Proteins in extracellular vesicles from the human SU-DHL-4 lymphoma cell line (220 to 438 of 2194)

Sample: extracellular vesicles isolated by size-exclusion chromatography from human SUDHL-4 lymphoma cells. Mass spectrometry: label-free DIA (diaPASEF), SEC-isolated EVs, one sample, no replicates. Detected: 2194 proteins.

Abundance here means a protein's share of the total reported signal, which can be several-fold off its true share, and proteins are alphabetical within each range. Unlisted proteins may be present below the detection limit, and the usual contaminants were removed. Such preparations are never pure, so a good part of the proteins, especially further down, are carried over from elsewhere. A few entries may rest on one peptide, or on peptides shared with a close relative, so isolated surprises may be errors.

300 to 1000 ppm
Alanine--tRNA ligase, cytoplasmic (AARS1): known location: cytoplasm and nucleus; L-aminoadipate-semialdehyde dehydrogenase-phosphopantetheinyl transferase (AASDHPPT): known location: cytoplasm and cytosol; Medium-chain specific acyl-CoA dehydrogenase, mitochondrial (ACADM): known location: mitochondrion; Aggrecan core protein (ACAN): known location: secreted and extracellular space; Cytosolic acyl coenzyme A thioester hydrolase (ACOT7): known location: cytoplasm and cytosol; Adenylosuccinate lyase (ADSL); Afamin (AFM): known location: secreted; Activator of 90 kDa heat shock protein ATPase homolog 1 (AHSA1): known location: cytoplasm and cytosol; Fructose-bisphosphate aldolase C (ALDOC); THO complex subunit 4 (ALYREF): known location: nucleus and cytoplasm; Annexin A1 (ANXA1): known location: nucleus and cytoplasm; Annexin A2 (ANXA2): known location: secreted and extracellular space.
Annexin A7 (ANXA7); AP-1 complex subunit beta-1 (AP1B1): known location: Golgi and cytoplasmic vesicle; Adipocyte plasma membrane-associated protein (APMAP): known location: membrane; Rho guanine nucleotide exchange factor 7 (ARHGEF7): known location: cell junction and focal adhesion; Actin-related protein 2/3 complex subunit 3 (ARPC3): known location: cytoplasm and cytoskeleton; Actin-related protein 2/3 complex subunit 4 (ARPC4): known location: cytoplasm and cytoskeleton; Argininosuccinate synthase (ASS1): known location: cytoplasm and cytosol; Sodium/potassium-transporting ATPase subunit alpha-1 (ATP1A1): known location: cell membrane and basolateral cell membrane; ATP synthase F(0) complex subunit g, mitochondrial (ATP5MG): known location: mitochondrion; V-type proton ATPase subunit G 1 (ATP6V1G1): known location: apical cell membrane; BH3-interacting domain death agonist (BID): known location: cytoplasm and mitochondrion; Basigin (BSG): known location: melanosome and cell membrane.
Tyrosine-protein kinase BTK (BTK): known location: cytoplasm and cell membrane; Multifunctional protein CAD (CAD): known location: cytoplasm and nucleus; Calreticulin (CALR): known location: endoplasmic reticulum and cytoplasm; Calpain-1 catalytic subunit (CAPN1): known location: cytoplasm and cell membrane; F-actin-capping protein subunit alpha-2 (CAPZA2); Chromobox protein homolog 3 (CBX3): known location: nucleus; T-complex protein 1 subunit zeta (CCT6A): known location: cytoplasm; ADP-ribosyl cyclase/cyclic ADP-ribose hydrolase 1 (CD38): known location: cell surface and membrane; CD48 antigen (CD48): known location: cell membrane and membrane raft; CD81 antigen (CD81): known location: cell membrane and basolateral cell membrane; Cell division control protein 42 homolog (CDC42): known location: cell membrane and cytoplasm; Cyclin-dependent kinase 6 (CDK6): known location: cytoplasm and nucleus.
Calponin-2 (CNN2); Collagen alpha-1(IV) chain (COL4A1): known location: secreted and extracellular space; Collagen alpha-2(VI) chain (COL6A2): known location: secreted and extracellular space; Coronin-1A (CORO1A): known location: cytoplasm and cytoskeleton; Coronin-7 (CORO7): known location: Golgi and cytoplasmic vesicle; Oxygen-dependent coproporphyrinogen-III oxidase, mitochondrial (CPOX): known location: mitochondrion; Tyrosine-protein kinase CSK (CSK): known location: cytoplasm and cell membrane; Casein kinase II subunit beta (CSNK2B): known location: nucleus; Chymotrypsin-C (CTRC); Cathepsin B (CTSB): known location: lysosome and melanosome; Dipeptidyl peptidase 1 (CTSC): known location: lysosome; CYFIP-related Rac1 interactor A (CYRIA): known location: membrane.
Drebrin-like protein (DBNL): known location: cytoplasm and cytoskeleton; Decorin (DCN): known location: secreted and extracellular space; Probable ATP-dependent RNA helicase DDX17 (DDX17): known location: nucleus and nucleolus; DENN domain-containing protein 2D (DENND2D): known location: cytoplasm; Dynamin-1-like protein (DNM1L): known location: cytoplasm and cytosol; 5-hydroxymethyl-dUMP N-hydrolase (DNPH1): known location: cytoplasm and nucleus; Dipeptidyl peptidase 4 (DPP4): known location: secreted and cell membrane; Dihydropyrimidinase-related protein 2 (DPYSL2): known location: cytoplasm and cytosol; Dynein light chain 1, cytoplasmic (DYNLL1): known location: cytoplasm and cytoskeleton; Dynein light chain roadblock-type 2 (DYNLRB2/DYNLRB1): known location: cytoplasm and cytoskeleton; Elongation factor 1-delta (EEF1D): known location: nucleus; Eukaryotic translation initiation factor 2 subunit 1 (EIF2S1): known location: cytoplasm and stress granule.
Eukaryotic translation initiation factor 3 subunit B (EIF3B): known location: cytoplasm and stress granule; Eukaryotic translation initiation factor 3 subunit D (EIF3D): known location: cytoplasm; Eukaryotic translation initiation factor 3 subunit E (EIF3E): known location: cytoplasm and nucleus; Eukaryotic translation initiation factor 3 subunit K (EIF3K): known location: nucleus and cytoplasm; ELAV-like protein 1 (ELAVL1): known location: cytoplasm and nucleus; Protein 4.1 (EPB41): known location: cytoplasm and cytoskeleton; Band 4.1-like protein 2 (EPB41L2): known location: cytoplasm and cytoskeleton; Bifunctional glutamate/proline--tRNA ligase (EPRS1): known location: cytoplasm and cytosol; Erbin (ERBIN): known location: cell junction and hemidesmosome; Ena/VASP-like protein (EVL): known location: cytoplasm and cytoskeleton; Glucose-6-phosphate 1-dehydrogenase (G6PD): known location: cytoplasm and cytosol; ARF GTPase-activating protein GIT2 (GIT2).
GMP synthase [glutamine-hydrolyzing] (GMPS): known location: cytoplasm and cytosol; Guanine nucleotide-binding protein G(i) subunit alpha-2 (GNAI2): known location: cytoplasm and cytoskeleton; Guanine nucleotide-binding protein G(i) subunit alpha-3 (GNAI3): known location: cytoplasm and cell membrane; Guanine nucleotide-binding protein G(s) subunit alpha isoforms short (GNAS): known location: cell membrane; COP9 signalosome complex subunit 1 (GPS1): known location: cytoplasm and nucleus; Growth factor receptor-bound protein 2 (GRB2): known location: nucleus and cytoplasm; Eukaryotic peptide chain release factor GTP-binding subunit ERF3A (GSPT1); Histone H2B type 1-K (H2BC12/H2BC12L/H2BC5/…): known location: nucleus and chromosome; Hydroxyacyl-coenzyme A dehydrogenase, mitochondrial (HADH): known location: mitochondrion; Haloacid dehalogenase-like hydrolase domain-containing protein 2 (HDHD2); High mobility group protein B1 (HMGB1): known location: nucleus and chromosome; Heterogeneous nuclear ribonucleoprotein A1-like 3 (HNRNPA1L3/HNRNPA1).
Heterogeneous nuclear ribonucleoproteins A2/B1 (HNRNPA2B1): known location: nucleus and nucleoplasm; Heterogeneous nuclear ribonucleoprotein H (HNRNPH1): known location: nucleus and nucleoplasm; Heterogeneous nuclear ribonucleoprotein H2 (HNRNPH2): known location: nucleus and nucleoplasm; 60 kDa heat shock protein, mitochondrial (HSPD1): known location: mitochondrion; Interleukin enhancer-binding factor 3 (ILF3): known location: nucleus and nucleolus; Scaffold protein ILK (ILK): known location: cell junction and focal adhesion; Ras GTPase-activating-like protein IQGAP1 (IQGAP1): known location: cell membrane and nucleus; Integrin alpha-4 (ITGA4): known location: membrane; Integrin alpha-L (ITGAL): known location: cell membrane; Integrin beta-2 (ITGB2): known location: cell membrane and membrane raft; Junction plakoglobin (JUP): known location: cell junction and adherens junction; Kynureninase (KYNU): known location: cytoplasm and cytosol.
Laminin subunit beta-1 (LAMB1): known location: secreted and extracellular space; Lysosome-associated membrane glycoprotein 1 (LAMP1): known location: lysosome and endosome membrane; Lysosome-associated membrane glycoprotein 2 (LAMP2): known location: lysosome and endosome membrane; Ragulator complex protein LAMTOR1 (LAMTOR1): known location: lysosome and late endosome membrane; L-lactate dehydrogenase B chain (LDHB): known location: cytoplasm and mitochondrion; Protein lin-7 homolog C (LIN7C): known location: cell membrane and basolateral cell membrane; U6 snRNA-associated Sm-like protein LSm4 (LSM4): known location: nucleus; Mitogen-activated protein kinase kinase kinase kinase 4 (MAP4K4): known location: cytoplasm; Methionine--tRNA ligase, cytoplasmic (MARS1): known location: cytoplasm and cytosol; Malate dehydrogenase, mitochondrial (MDH2): known location: mitochondrion; Macrophage migration inhibitory factor (MIF): known location: secreted and cytoplasm; MOB kinase activator 3A (MOB3A).
Microtubule cross-linking factor 3 (MTCL3): known location: membrane; NEDD8-activating enzyme E1 regulatory subunit (NAE1): known location: cell membrane; Nucleosome assembly protein 1-like 1 (NAP1L1): known location: nucleus and melanosome; NAD(P)H-hydrate epimerase (NAXE): known location: mitochondrion and secreted; Neutrophil cytosol factor 1 (NCF1): known location: cytoplasm and cytosol; Nucleolin (NCL): known location: nucleus and nucleolus; Neuronal calcium sensor 1 (NCS1): known location: Golgi and postsynaptic density; Protein NDRG3 (NDRG3); E3 ubiquitin-protein ligase NEDD4-like (NEDD4L): known location: cytoplasm and Golgi; Merlin (NF2): known location: cell projection and filopodium membrane; NIF3-like protein 1 (NIF3L1): known location: cytoplasm and nucleus; Non-POU domain-containing octamer-binding protein (NONO): known location: nucleus and nucleolus.
Nucleophosmin (NPM1): known location: nucleus and nucleolus; Neuroplastin (NPTN): known location: cell membrane and postsynaptic density; GTPase NRas (NRAS): known location: cell membrane and Golgi; 5'(3')-deoxyribonucleotidase, cytosolic type (NT5C): known location: cytoplasm; Obg-like ATPase 1 (OLA1): known location: cytoplasm and nucleus; Oncostatin-M-specific receptor subunit beta (OSMR): known location: membrane; Immunoglobulin mu heavy chain (P0DOX6): known location: secreted and cell membrane; Polyadenylate-binding protein 2 (PABPN1): known location: nucleus and cytoplasm; Phosphoprotein associated with glycosphingolipid-enriched microdomains 1 (PAG1): known location: cell membrane; Protein mono-ADP-ribosyltransferase PARP4 (PARP4): known location: cytoplasm and nucleus; Programmed cell death protein 4 (PDCD4): known location: nucleus and cytoplasm; Programmed cell death 6-interacting protein (PDCD6IP): known location: cytoplasm and cytosol.
Pyridoxal kinase (PDXK): known location: cytoplasm and cytosol; Peflin (PEF1): known location: cytoplasm and endoplasmic reticulum; Phosphoribosylformylglycinamidine synthase (PFAS): known location: cytoplasm; ATP-dependent 6-phosphofructokinase, muscle type (PFKM): known location: cytoplasm; ATP-dependent 6-phosphofructokinase, platelet type (PFKP): known location: cytoplasm; 6-phosphogluconate dehydrogenase, decarboxylating (PGD): known location: cytoplasm; Perilipin-3 (PLIN3): known location: lipid droplet and endosome membrane; Purine nucleoside phosphorylase (PNP): known location: cytoplasm; Inorganic pyrophosphatase (PPA1): known location: cytoplasm; Protein phosphatase 1G (PPM1G): known location: cytoplasm and membrane; Serine/threonine-protein phosphatase PP1-gamma catalytic subunit (PPP1CC): known location: cytoplasm and nucleus; Serine/threonine-protein phosphatase 2A 65 kDa regulatory subunit A alpha isoform (PPP2R1A): known location: cytoplasm and nucleus.
Serine/threonine-protein phosphatase 6 catalytic subunit (PPP6C): known location: mitochondrion and cytoplasm; DNA-dependent protein kinase catalytic subunit (PRKDC): known location: nucleus and nucleolus; Ribose-phosphate pyrophosphokinase 1 (PRPS1); Proteasome subunit alpha type-6 (PSMA6): known location: cytoplasm and nucleus; Proteasome subunit beta type-1 (PSMB1): known location: cytoplasm and nucleus; Proteasome subunit beta type-3 (PSMB3): known location: cytoplasm and nucleus; 26S proteasome regulatory subunit 4 (PSMC1): known location: cytoplasm and nucleus; Polypyrimidine tract-binding protein 1 (PTBP1): known location: nucleus; Glutamine--tRNA ligase (QARS1): known location: cytoplasm and cytosol; Ras-related protein Rab-11B (RAB11B): known location: recycling endosome membrane and cytoplasmic vesicle; Ras-related protein Rab-1A (RAB1A): known location: Golgi and endoplasmic reticulum; Ras-related protein Rab-1B (RAB1B): known location: cytoplasm and membrane.
Ras-related protein Rab-21 (RAB21): known location: endoplasmic reticulum and Golgi; Small ribosomal subunit protein RACK1 (RACK1): known location: cell membrane and cytoplasm; Ras-related protein Ral-B (RALB): known location: cell membrane and midbody; Ras-specific guanine nucleotide-releasing factor RalGPS2 (RALGPS2): known location: cytoplasm and cell membrane; Ran-specific GTPase-activating protein (RANBP1); Regulator of G-protein signaling 19 (RGS19): known location: membrane; Transforming protein RhoA (RHOA): known location: cell membrane and cytoplasm; Chaperone Ric-8A (RIC8A): known location: cytoplasm and cell cortex; Rho-associated protein kinase 1 (ROCK1): known location: cytoplasm and cytoskeleton; Large ribosomal subunit protein uL16 (RPL10): known location: cytoplasm; Large ribosomal subunit protein uL13 (RPL13A): known location: cytoplasm; Large ribosomal subunit protein eL14 (RPL14): known location: cytoplasm.
Large ribosomal subunit protein uL22 (RPL17): known location: cytoplasm; Large ribosomal subunit protein eL20 (RPL18A): known location: cytoplasm; Large ribosomal subunit protein eL32 (RPL32): known location: cytoplasm; Large ribosomal subunit protein uL18 (RPL5): known location: cytoplasm and nucleus; Large ribosomal subunit protein uL30 (RPL7): known location: cytoplasm; Large ribosomal subunit protein uL2 (RPL8): known location: cytoplasm; Large ribosomal subunit protein P2 (RPLP2); Small ribosomal subunit protein eS10 (RPS10): known location: cytoplasm and nucleus; Small ribosomal subunit protein uS3 (RPS3): known location: cytoplasm and nucleus; Small ribosomal subunit protein uS7 (RPS5): known location: cytoplasm and nucleus; Ras-related protein R-Ras2 (RRAS2): known location: cell membrane and Golgi; Protein S100-A9 (S100A9): known location: secreted and cytoplasm.
SUMO-activating enzyme subunit 1 (SAE1): known location: nucleus; Serine--tRNA ligase, cytoplasmic (SARS1): known location: cytoplasm and nucleus; Syntenin-1 (SDCBP): known location: cell junction and focal adhesion; Protein transport protein Sec23B (SEC23B): known location: cytoplasmic vesicle and copii-coated vesicle membrane; Septin-9 (SEPTIN9): known location: cytoplasm and cytoskeleton; Leukocyte elastase inhibitor (SERPINB1): known location: secreted and cytoplasm; Splicing factor 3B subunit 6 (SF3B6): known location: nucleus; Adapter SH3BGRL (SH3BGRL): known location: cytoplasm and cytosol; Equilibrative nucleobase transporter 1 (SLC43A3): known location: basolateral cell membrane; Choline transporter-like protein 2 (SLC44A2): known location: cell membrane and mitochondrion; U5 small nuclear ribonucleoprotein 200 kDa helicase (SNRNP200): known location: nucleus; Small nuclear ribonucleoprotein F (SNRPF): known location: cytoplasm and cytosol.
Sorting nexin-6 (SNX6): known location: early endosome and early endosome membrane; Serine/arginine-rich splicing factor 4 (SRSF4): known location: nucleus; Serine/arginine-rich splicing factor 6 (SRSF6): known location: nucleus; Translocon-associated protein subunit delta (SSR4): known location: endoplasmic reticulum; Suppressor of tumorigenicity 14 protein (ST14): known location: membrane; Syntaxin-binding protein 2 (STXBP2); Testis-expressed protein 10 (TEX10): known location: nucleus and nucleoplasm; Thimet oligopeptidase (THOP1): known location: cytoplasm; Transmembrane emp24 domain-containing protein 9 (TMED9): known location: endoplasmic reticulum and Golgi; Tetraspanin-13 (TSPAN13): known location: membrane; Tetraspanin-14 (TSPAN14): known location: cell membrane; Tetraspanin-9 (TSPAN9): known location: membrane.
Tubulin beta chain (TUBB): known location: cytoplasm and cytoskeleton; Tubulin beta-2A chain (TUBB2A): known location: cytoplasm and cytoskeleton; Tubulin beta-3 chain (TUBB3): known location: cytoplasm and cytoskeleton; Thioredoxin (TXN): known location: nucleus and cytoplasm; Ubiquitin-conjugating enzyme E2 N (UBE2N): known location: nucleus and cytoplasm; Valine--tRNA ligase (VARS1); Vinculin (VCL): known location: cell membrane and cell junction; Tryptophan--tRNA ligase, cytoplasmic (WARS1): known location: cytoplasm; Actin nucleation-promoting factor WAS (WAS): known location: cytoplasm and cytoskeleton; WD repeat-containing protein 1 (WDR1): known location: cytoplasm and cytoskeleton; Xaa-Pro aminopeptidase 1 (XPNPEP1): known location: cytoplasm and cytosol; Exportin-1 (XPO1): known location: cytoplasm and nucleus.
X-ray repair cross-complementing protein 5 (XRCC5): known location: nucleus and nucleolus; 14-3-3 protein epsilon (YWHAE): known location: nucleus and cytoplasm; Zinc finger protein ZPR1 (ZPR1): known location: nucleus and nucleolus.